== Sus scrofa NUDT2 (Bis(5'-nucleosyl)-tetraphosphatase [asymmetrical]) ==

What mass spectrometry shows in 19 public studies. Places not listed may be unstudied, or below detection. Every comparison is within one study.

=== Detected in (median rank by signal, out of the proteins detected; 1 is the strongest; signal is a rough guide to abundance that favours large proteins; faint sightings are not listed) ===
* sperm	no. 810 of 1700 (1 study)
* cerebral cortex	no. 1300 of 4600 (1 study)
* liver	no. 1700 of 5600 (1 study)
* artery	no. 1100 of 2100 (1 study)
* sperm	no. 1000 of 1800 (1 study)
* left atrium	no. 1800 of 5200 (1 study)
* heart	no. 950 of 1400 (1 study)
* right ventricle	no. 1900 of 5000 (1 study)
* right atrium	no. 2000 of 5200 (1 study)
* left ventricle	no. 1900 of 5000 (1 study)
* heart	no. 1400 of 2400 (1 study)
* heart left ventricle	no. 1800 of 3500 (1 study)
* caudate nucleus	no. 2200 of 5100 (1 study)
* skeletal muscle	no. 1800 of 3000 (1 study)
* adenohypophysis	no. 1700 of 2600 (1 study)
* endometrium	no. 2400 of 5100 (1 study)
* pancreatic ductal organoids	no. 3100 of 8300 (1 study)
* pancreas	no. 2800 of 6500 (2 studies, 2400 to 3200)
* longissimus dorsi muscle	no. 2900 of 5100 (1 study)
* lung	no. 3200 of 4600 (1 study)
* anterior pituitary cells	no. 3900 of 6400 (1 study)
* lung	no. 4000 of 6100 (1 study)